LOC100805538 (Serine/threonine-protein phosphatase) in Glycine max [I1JFE9]

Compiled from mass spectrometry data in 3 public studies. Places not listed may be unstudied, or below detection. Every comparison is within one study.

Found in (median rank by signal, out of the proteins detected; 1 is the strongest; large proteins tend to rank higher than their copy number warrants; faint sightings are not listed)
  seed: rank 1500 of 3500 (1 study)
  root: rank 3100 of 5500 (1 study)
  leaf: rank 4800 of 7200 (1 study)